TXNDC9 (Thioredoxin domain-containing protein 9), Gallus gallus

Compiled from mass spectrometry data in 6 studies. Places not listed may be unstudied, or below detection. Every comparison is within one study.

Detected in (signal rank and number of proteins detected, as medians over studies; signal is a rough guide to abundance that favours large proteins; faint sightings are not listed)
* midbrain | #1600 of 5800 (1 study)
* brain | #1800 of 6300 (1 study)
* DT40 cells | #2200 of 5100 (2 studies, 2100 to 2300)
* liver | #2800 of 5300 (1 study)
* bursa of Fabricius (Gallus gallus with Reticuloendotheliosis virus) | #3600 of 5600 (1 study)